Clostridioides difficile mcsA Activator of protein kinase McsB

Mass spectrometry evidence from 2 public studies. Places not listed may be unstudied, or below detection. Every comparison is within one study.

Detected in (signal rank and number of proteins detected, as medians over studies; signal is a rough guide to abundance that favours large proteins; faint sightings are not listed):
cultured cells	no. 830 of 1900 (1 study)
spores	no. 760 of 1100 (1 study)
cultured cells (Clostridioides difficile with Agathobacter rectalis)	no. 1100 of 1700 (1 study)

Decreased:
Clostridioides difficile 630 grown anaerobically in mGAM medium | co-culture with Agathobacter rectalis vs mono-culture | 1.6x (n=4)